Macaca mulatta Kallikrein related peptidase 8 (KLK8)

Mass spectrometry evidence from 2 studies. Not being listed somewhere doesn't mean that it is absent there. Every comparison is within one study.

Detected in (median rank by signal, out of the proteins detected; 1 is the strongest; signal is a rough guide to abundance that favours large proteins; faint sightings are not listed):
* facial skin	no. 2100 of 3400 (1 study)

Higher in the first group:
* gestation day 110 vs day 85, in albumin-depleted amniotic fluid from pregnant rhesus macaques: 1.4x (n=7)
* gestation day 135 vs day 85, in albumin-depleted amniotic fluid from pregnant rhesus macaques: 1.9x (n=7)